**Uncharacterized protein C1orf50 (C1orf50), Homo sapiens**

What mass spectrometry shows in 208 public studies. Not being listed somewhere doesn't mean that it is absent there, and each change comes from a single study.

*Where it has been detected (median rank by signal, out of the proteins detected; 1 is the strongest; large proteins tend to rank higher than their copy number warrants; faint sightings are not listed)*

* 2-cell embryo  #690 of 6100 (1 study)
* germinal vesicle oocytes  #700 of 6000 (1 study)
* skin organoid epidermis  #1200 of 7100 (1 study)
* soleus muscle  #1200 of 5800 (1 study)
* oocytes  #870 of 1900 (1 study)
* telencephalic organoids  #1800 of 5900 (1 study)
* blastocyst  #1800 of 5800 (1 study)
* THP-1 cells (Homo sapiens with Semliki Forest virus)  #1900 of 4900 (1 study)
* THP-1 macrophages  #1900 of 4900 (5 studies, 1500 to 3000)
* OECM-1 cells  #2300 of 6700 (1 study)
* iPSC-derived dopaminergic neurons  #2700 of 8800 (1 study)
* stem cell-derived islets  #2000 of 4700 (1 study)
* pancreatic cancer cell lines  #1800 of 3500 (1 study)
* hepatic progenitor cells  #1800 of 3400 (1 study)
* SET-2 cells  #2400 of 5900 (1 study)
* HL-60 cells  #2100 of 4500 (2 studies, 1200 to 3100)
* THP-1 cells  #2300 of 5100 (9 studies, middle half 2100 to 2400)
* synovial fibroblasts  #1500 of 2200 (1 study)
* endothelial colony forming cells  #2900 of 8300 (1 study)
* cultured breast cell line  #2800 of 6900 (1 study)
* COR-L24 cells  #3200 of 8500 (1 study)
* BEAS-2B cells  #1800 of 2600 (1 study)
* THP-1 macrophages (Homo sapiens with Vaccinia virus)  #3100 of 7200 (1 study)
* double-positive cells  #2800 of 5800 (1 study)
* JJN-3 cells  #3500 of 8400 (1 study)
* Mono-Mac-6 cells  #2900 of 6000 (1 study)
* neurons  #2900 of 5800 (1 study)
* IMR-90 cells  #3400 of 7500 (1 study)
* SeAx cells  #2300 of 3500 (1 study)
* iPSC-derived midbrain progenitor cells  #3200 of 6700 (1 study)
* colon  #2700 of 4800 (1 study)
* SK-N-BE(2) cells  #3400 of 7600 (1 study)
* K029A cells  #3100 of 6300 (1 study)
* HEL92.1.7 cells  #3000 of 5800 (1 study)
* Ramos cells  #3300 of 6800 (1 study)
* MM6 cells  #3100 of 5900 (1 study)
* HFFF2 cells  #3300 of 6700 (1 study)
* NCI-H929 cells  #3700 of 8500 (1 study)
* SD-1 cells  #3000 of 5700 (1 study)
* colorectal cancer organoids  #3200 of 6200 (1 study)
* SW480 cells  #3700 of 8500 (1 study)
* H4 cells  #2900 of 5100 (1 study)
* SKM-1 cells  #3200 of 6000 (1 study)
* KG-1a cells  #3200 of 6000 (1 study)
* 1321N1 cells  #4200 of 11000 (1 study)
* MIA PaCa-2 cells  #3100 of 5600 (2 studies, 2600 to 3600)
* LP-1 cells  #3700 of 8100 (1 study)
* MEG-01 cells  #3600 of 7400 (1 study)
* Kasumi-1 cells  #3200 of 5900 (1 study)
* OPM-2 cells  #3800 of 8100 (1 study)
* HUVEC-CS cells  #3300 of 5900 (1 study)
* PANC-1 cells  #3800 of 7800 (3 studies, 3500 to 5400)
* liver  #3600 of 7000 (3 studies, 3200 to 4800)
* MOLT-4 cells  #3300 of 6100 (1 study)
* lentoid bodies  #4000 of 8700 (1 study)
* neural progenitor cells  #3500 of 6700 (2 studies, 3100 to 3900)
* UT-7 cells  #3300 of 5900 (1 study)
* peripheral blood mononuclear cells  #3500 of 6600 (1 study)
* differentiated neural progenitor cells  #3400 of 5900 (1 study)
* HFFF2 cells (Homo sapiens with Human betaherpesvirus 5)  #3600 of 6800 (1 study)
* urothelial cells (Homo sapiens with BK polyomavirus)  #3800 of 7500 (1 study)
* RC-K8 cells  #3900 of 7800 (1 study)
* cardiac endothelial cells  #4100 of 8400 (1 study)
* lymphoma cell lines  #4200 of 9100 (1 study)
* iPSC-derived neuronal cells  #3900 of 7600 (1 study)
* KG-1 cells  #3500 of 6000 (1 study)
* RKO cells  #3400 of 5900 (1 study)
* dermal microvascular endothelial cells  #3700 of 6700 (2 studies, 3600 to 3700)
* urothelial cells  #3900 of 7500 (1 study)
* MD55A3 cells  #4000 of 7700 (1 study)
* HepG2 cells  #4000 of 7800 (5 studies, 1800 to 5400)
* vertebra  #3500 of 5700 (1 study)
* cancer cell lines  #3800 of 6900 (2 studies, 3300 to 4400)
* GSC456 glioblastoma stem cells  #3900 of 7000 (1 study)
* cerebral organoids  #3800 of 6800 (3 studies, 3700 to 4500)
* HFFF-TERT fibroblasts (Homo sapiens with Human betaherpesvirus 5)  #3900 of 7000 (2 studies, 2900 to 4800)
* PLB-985 cells  #3600 of 5900 (1 study)
* iPSC-derived cardiomyocytes  #3700 of 6300 (2 studies, 3400 to 3900)
* luminal progenitor cells  #3600 of 5800 (1 study)
* U2OS cells  #4100 of 7700 (6 studies, 2600 to 6100)
* MM.1S cells  #3800 of 6400 (4 studies, 2700 to 4700)
* blood outgrowth endothelial cells  #4300 of 8300 (1 study)
* bronchial epithelial cells  #3500 of 5500 (1 study)
* induced neurons  #4300 of 8100 (2 studies, 3400 to 5200)
* kidney endothelial cells  #4400 of 8500 (1 study)
* TEX cells  #3900 of 6800 (1 study)
* ME-1 cells  #3600 of 5800 (1 study)
* MDA-MB-231 cells  #4600 of 9300 (5 studies, 3900 to 6500)
* lung endothelial cells  #4400 of 8500 (1 study)
* HMy2.C1R cells  #4200 of 7700 (1 study)
* A549 cells  #4100 of 7300 (2 studies, 3700 to 4600)
* glioblastoma cells  #4500 of 8700 (2 studies, 4100 to 4900)
* bronchial epithelial cells (Homo sapiens with Severe acute respiratory syndrome-related coronavirus)  #3600 of 5400 (1 study)
* U-937 cells  #3700 of 5800 (3 studies, 3000 to 4400)
* MDA-MB-468 cells  #5100 of 11000 (1 study)
* HMC3 cells  #4500 of 8200 (1 study)
* jejunal enteroids  #4100 of 6700 (1 study)
* HEK293T cells  #4200 of 7000 (10 studies, middle half 2900 to 4600)
* liver endothelial cells  #4600 of 8400 (1 study)
* mesenchymal stem cells  #4200 of 6900 (2 studies, 3600 to 4800)
* K562 cells  #4200 of 6900 (9 studies, middle half 3600 to 4600)
* mobilized peripheral blood CD34+ cells  #4600 of 8300 (1 study)
* NB4 cells  #3900 of 6000 (1 study)
* RPMI-8226 cells  #4000 of 6200 (2 studies, 3400 to 4600)
* leukemic stem/progenitor cells  #4500 of 7800 (1 study)
* Jurkat cells  #4500 of 7600 (6 studies, 1800 to 5300)
* LM2 cells  #4400 of 7400 (1 study)
* renal proximal tubular epithelial cells  #4500 of 7500 (1 study)
* HEK293 cells  #4500 of 7700 (7 studies, 3300 to 6000)
* renal proximal tubular epithelial cells (Homo sapiens with BK polyomavirus)  #4500 of 7500 (1 study)
* OCI-AML2 cells  #4000 of 6100 (1 study)
* U251 cells  #4200 of 6600 (2 studies, 3300 to 5200)
* HCT116 cells  #4800 of 8500 (2 studies, 3800 to 5800)
* T-ALL cells  #4500 of 7500 (1 study)
* SIG-M5 cells  #4000 of 5800 (1 study)
* iPSC-derived midbrain dopaminergic neurons  #4300 of 6800 (2 studies, 4100 to 4500)
* GAMG cells  #4400 of 7000 (2 studies, 3600 to 5100)
* organotypic epidermis  #4300 of 6700 (1 study)
* HUVEC  #4900 of 8500 (3 studies, 4400 to 5800)
* MOLM-13 cells  #4100 of 5800 (1 study)
* T47D cells  #4400 of 6900 (1 study)
* OV81.2 cells  #4600 of 7200 (1 study)
* induced pluripotent stem cells  #4800 of 8000 (4 studies, 4000 to 5000)
* brain endothelial cells  #5000 of 8500 (1 study)
* iPSC-derived macrophages  #5200 of 9100 (1 study)
* cancer-associated fibroblasts  #4300 of 6400 (1 study)
* aortic endothelial cells  #5000 of 8600 (1 study)
* Mast97 cells  #5100 of 8700 (1 study)
* SH-SY5Y cells  #4900 of 8100 (4 studies, 4300 to 6100)
* MV4-11 cells  #4700 of 7400 (3 studies, 3600 to 6400)
* head and neck squamous cell carcinoma tumor  #5200 of 9200 (1 study)
* Huh7 cells  #5400 of 9800 (3 studies, 4300 to 6700)
* SKOV3-IP1 cells  #4400 of 6300 (1 study)
* HAP1 cells  #4900 of 7600 (5 studies, 3000 to 6600)
* PC-3 cells  #5100 of 8300 (2 studies, 5000 to 5200)
* MAST109 cells  #5300 of 8700 (1 study)
* KCNR cells  #5300 of 8700 (1 study)
* BT-549 cells  #4800 of 7200 (2 studies, 4400 to 5200)
* kidney tubulointerstitium  #4700 of 6800 (1 study)
* iPSC-derived astrocytes (Homo sapiens with JC polyomavirus)  #5000 of 7600 (1 study)
* colon organoids  #4900 of 7400 (1 study)
* MCF7 cells  #5100 of 7800 (5 studies, 4000 to 5500)
* D283 Med cells  #5600 of 9600 (1 study)
* cholangiocytes  #5000 of 7500 (1 study)
* lung  #5700 of 9800 (2 studies, 5400 to 6100)
* Ewing sarcoma cells  #5000 of 7300 (1 study)
* Calu-3 cells (Homo sapiens with Severe acute respiratory syndrome coronavirus 2)  #5000 of 7500 (2 studies, 4900 to 5200)
* U-87 MG cells  #5200 of 7900 (2 studies, 4700 to 5800)
* LS180 cells  #6200 of 11000 (1 study)
* LNCaP cells  #5600 of 8800 (1 study)
* HaCaT cells  #5500 of 8400 (1 study)
* SK-MEL-28 cells  #6300 of 11000 (1 study)
* prostate cancer cells  #6000 of 9600 (1 study)
* NALM-6 cells  #5500 of 8100 (1 study)
* neural stem cells  #5600 of 8400 (2 studies, 4600 to 6600)
* kidney tubular epithelial cells  #5900 of 9200 (1 study)
* pancreatic tumor  #5700 of 8200 (2 studies, 5200 to 6100)
* DLD-1 cells  #6100 of 9300 (2 studies, 5800 to 6300)
* colorectal tumor  #6400 of 10000 (1 study)
* foreskin fibroblasts  #6100 of 9000 (1 study)
* HT-1080 cells  #6100 of 8900 (1 study)
* embryonic stem cells  #6200 of 9000 (3 studies, 3200 to 6200)
* embryoid bodies  #6300 of 9000 (1 study)

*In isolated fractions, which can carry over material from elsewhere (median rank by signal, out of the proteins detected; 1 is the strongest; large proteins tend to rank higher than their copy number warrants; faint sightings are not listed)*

* angular gyrus, sarkosyl-insoluble fraction  #860 of 4000 (1 study)

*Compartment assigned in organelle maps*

* cytosol  U2OS cells, HEK293 cells, SGBS adipocytes, SGBS preadipocytes, iNeurons, iPSC-CMs

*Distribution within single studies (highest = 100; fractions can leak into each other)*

* haematopoietic and lymphoid cancer cell lines 100, autonomic ganglia cancer cell lines 59, prostate cancer cell lines 54, biliary tract cancer cell lines 53, down to upper aerodigestive tract cancer cell lines 31
* HCC1187 cells 100, MCF7 cells 66, BT-549 cells 65, HCC70 cells 62, down to LCC2 cells 50
* THP-1 cells 100, SET-2 cells 79, Mono-Mac-6 cells 51, MM6 cells 46, down to OCI-AML5 cells 19
* COR-L24 cells 100, TT cells 13, KYSE-270 cells 4

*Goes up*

* 3D culture vs 2D adherent culture, control shGFP cells — human A673 Ewing sarcoma cells — 1.3x (n=3)
* day 60 vs day 5 of maturation, wild type — human iPSC-derived cardiomyocytes — 18x (n=3)
* day 13 of differentiation vs day 0 iPSCs — human Ff-I01 iPSCs differentiated into hepatocyte-like cells in 2D culture — 1.4x (n=3)
* day 21 of differentiation vs day 0 iPSCs — human Ff-I01 iPSCs differentiated into hepatocyte-like cells in 2D culture — 1.7x (n=3)
* FGF2 (24 h) vs control — human MCF-7 breast cancer cells — 1.8x (n=3)
* palbociclib (7 days) vs DMSO, in serum-containing medium — human MDA-MB-231 breast cancer cells — 1.4x (n=2)
* palbociclib (7 days) vs DMSO, serum-free medium for the last 24 h — human MDA-MB-231 breast cancer cells — 1.5x (n=3)
* day 3 vs day 0 of neuronal induction, 2D culture — human ReNcell neural stem cells differentiated into neurons — 1.3x (n=2)
* day 8 vs day 0 of neuronal induction, 2D culture — human ReNcell neural stem cells differentiated into neurons — 1.6x (n=2)
* day 18 vs day 0 of neuronal induction, 2D culture — human ReNcell neural stem cells differentiated into neurons — 1.6x (n=2)
* palbociclib alone (enlarged) vs palbociclib plus Torin1 for 6 days — human RPE1 cells arrested in G1 with palbociclib — 1.5x (n=3)
* enlarged cells vs contact-inhibited cells, both in palbociclib for 6 days — human RPE1 cells arrested in G1 with palbociclib — 1.8x (n=3)
* 10 µM TBBPS vs DMSO (8 days) — in vitro differentiated human SGBS adipocytes — 2.3x (n=4)
* differentiated vs undifferentiated, wild type — human SH-SY5Y neuroblastoma cells — 2x (n=3)
* MPP8 knockout vs non-targeting control — human SK-N-BE2 neuroblastoma cells expressing Cas9 — quantified only in MPP8 knockout (n=3)
* temozolomide for 6 days vs untreated — human U251 glioblastoma cells under continuous temozolomide treatment — 1.6x (n=5)

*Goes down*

* cortical organoids (IDMA medium) vs undifferentiated iPSCs — 10-week cortical organoids differentiated from human induced pluripotent stem cells vs human induced pluripotent stem cells (UCLiOO017-A-1 line) — quantified only in iPSC (n=3)
* orthochromatic stage vs polychromatophilic stage — FACS-sorted erythroid cells from in vitro differentiation of human CD34+ hematopoietic stem and progenitor cells — 2x (n=4)
* 5 µM FRB44 vs untreated — patient-derived GNS166 glioma stem cells cultured as adherent neural stem cell cultures — 1.7x (n=4)
* MG132 vs DMSO in cysteine-free medium — human HEK293T cells — 1.5x (n=4)
* day 2 vs day 0 of neuronal differentiation — H9 human embryonic stem cells differentiating into induced neurons by NGN2 induction — 1.3x (n=2)
* ATG12 knockout vs wild type — day-12 induced neurons derived from human H9 embryonic stem cells — 1.3x (n=3)
* hepatocellular carcinoma tumor vs adjacent non-tumor tissue — liver tissue from patients with hepatocellular carcinoma — 3.3x (n=124)
* MEK inhibitor (72 h) vs DMSO — human high-grade serous ovarian cancer cells — quantified only in DMSO (n=3)
* day 59 duct-like organoids vs day 13 pancreatic progenitors — pancreatic cells differentiated in vitro from human embryonic stem cell line HUES8 — 1.3x (n=3)
* 20 nm ammonium gold nanoparticles (15 µg/mL, 24 h) vs untreated — undifferentiated human THP-1 monocytic cells — 1.6x (n=3)

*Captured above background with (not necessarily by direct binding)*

* APEX2-HspB2 with equimolar HspB3 vs APEX2-NLS control — streptavidin pull-downs of biotinylated proteins from human HEK293T cells — 2.8x (n=2)

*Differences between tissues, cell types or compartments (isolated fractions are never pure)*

* nucleus vs cytosol, resting cells — Homo sapiens CD4+ T cells — 3.6x lower (n=3)
* membrane/organelle fraction vs cytosol, resting cells — Homo sapiens CD4+ T cells — 2x lower (n=3)